Intestinal proteins of barramundi (Lates calcarifer) fed two commercial diets for 12 weeks

Farmed barramundi were raised for 12 weeks on one of two commercial feeds with similar crude protein and fat. Diet B contained more fish meal and less protein from land animals than diet A. Intestinal proteins were compared by label-free data-independent acquisition mass spectrometry.

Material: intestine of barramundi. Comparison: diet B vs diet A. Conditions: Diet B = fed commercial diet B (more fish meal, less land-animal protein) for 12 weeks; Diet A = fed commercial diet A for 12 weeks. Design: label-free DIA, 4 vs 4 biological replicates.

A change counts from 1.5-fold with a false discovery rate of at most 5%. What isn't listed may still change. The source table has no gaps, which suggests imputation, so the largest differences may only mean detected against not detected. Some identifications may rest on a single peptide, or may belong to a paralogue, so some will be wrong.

Of 4733 proteins tested, 29 were higher and 8 lower in “Diet B” than in “Diet A”.

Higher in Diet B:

| Gene or accession | Protein name | Fold | Same direction in | q |
| --- | --- | --- | --- | --- |
| GIT1 | GIT ArfGAP 1 | 6.9-fold | 4/4 | 0.01 |
| YRDC | Threonylcarbamoyl-AMP synthase (EC 2.7.7.87) | 5.9-fold | 4/4 | 0.03 |
| rusc1 | RUN and SH3 domain containing 1 | 4.6-fold | 4/4 | 0.005 |
| ppp1r14aa | Protein phosphatase 1, regulatory (inhibitor) subunit 14Aa | 3.3-fold | 4/4 | 0.02 |
| tjp3 | Tight junction protein 3 | 2.8-fold | 4/4 | 0.002 |
| CCDC47 | PAT complex subunit CCDC47 (Coiled-coil domain-containing protein 47) | 2.7-fold | 4/4 | 0.005 |
| apoc1 | Apolipoprotein C-I | 2.7-fold | 4/4 | 0.04 |
| A0A4W6C2G1 | Globin domain-containing protein | 2.7-fold | 4/4 | 0.005 |
| LOC108902976 | Globin domain-containing protein | 2.4-fold | 4/4 | 0.005 |
| A0A4W6FHY1 | Metalloendopeptidase (EC 3.4.24.-) | 2.4-fold | 4/4 | 0.04 |
| HBE1 | Hemoglobin, beta adult 1 | 2.3-fold | 4/4 | 0.009 |
| PITHD1 | PITH (C-terminal proteasome-interacting domain of thioredoxin-like) domain containing 1 | 2.3-fold | 4/4 | 0.02 |
| DTD1 | D-aminoacyl-tRNA deacylase (EC 3.1.1.96) | 2.3-fold | 4/4 | 0.04 |
| A0A4W6DHK8 | Thymocyte selection associated family member 2 | 2.2-fold | 4/4 | 0.02 |
| SLC35A1 | Solute carrier family 35 member A1 | 2.2-fold | 4/4 | 0.04 |
| tut1 | Speckle targeted PIP5K1A-regulated poly(A) polymerase (EC 2.7.7.52) (RNA-binding motif protein 21) (U6 snRNA-specific terminal uridylyltransferase 1) | 2.1-fold | 4/4 | 0.04 |
| atp5mf | ATP synthase subunit f, mitochondrial (ATP synthase membrane subunit f) | 2-fold | 4/4 | 0.03 |
| cahz | Carbonic anhydrase (EC 4.2.1.1) | 2-fold | 4/4 | 0.02 |
| A0A4W6CM37 | Anion exchange protein | 2-fold | 4/4 | 0.04 |
| BPHL | Biphenyl hydrolase like | 1.8-fold | 4/4 | 0.04 |
| TMOD3 | Tropomodulin 2 | 1.8-fold | 4/4 | 0.03 |
| ppp1caa | Serine/threonine-protein phosphatase (EC 3.1.3.16) | 1.8-fold | 4/4 | 0.02 |
| RPLP1 | Large ribosomal subunit protein P1 (60S acidic ribosomal protein P1) | 1.8-fold | 4/4 | 0.005 |
| LOC108872926 | Cytochrome c domain-containing protein | 1.8-fold | 4/4 | 0.04 |
| CASP6 | Caspase-6 (EC 3.4.22.59) | 1.8-fold | 4/4 | 0.04 |
| PRELP | Proline and arginine rich end leucine rich repeat protein | 1.8-fold | 4/4 | 0.04 |
| A0A4W6C6A2 | Dynein light chain | 1.6-fold | 4/4 | 0.02 |
| SNRPB | Small nuclear ribonucleoprotein-associated protein | 1.6-fold | 4/4 | 0.04 |
| VAPB | VAMP associated protein B and C | 1.6-fold | 4/4 | 0.04 |

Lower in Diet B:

| Gene or accession | Protein | Fold | Same direction in | q |
| --- | --- | --- | --- | --- |
| STK10 | non-specific serine/threonine protein kinase (EC 2.7.11.1) | 15-fold | 4/4 | 0.005 |
| PIK3CG | phosphatidylinositol-4,5-bisphosphate 3-kinase (EC 2.7.1.153) | 4.9-fold | 4/4 | 0.02 |
| H1-0 | H1.0 linker histone | 3.7-fold | 4/4 | 0.02 |
| UACA | Uveal autoantigen with coiled-coil domains and ankyrin repeats | 2.7-fold | 4/4 | 0.04 |
| LOC108900458 | Ras homolog family member C | 2.3-fold | 4/4 | 0.03 |
| A0A4W6BQ54 | Ig-like domain-containing protein | 2.3-fold | 4/4 | 0.04 |
| CTPS1 | CTP synthase (EC 6.3.4.2) (UTP--ammonia ligase) | 2-fold | 4/4 | 0.01 |
| AGFG1 | ArfGAP with FG repeats 1b | 1.9-fold | 4/4 | 0.04 |

Haemoglobin subunits are about 2.3- to 2.7-fold higher on diet B. This may reflect more blood in the sampled tissue rather than a change in the intestine itself. Signalling kinases such as STK10 and the immune-cell PI3-kinase PIK3CG are lower on diet B.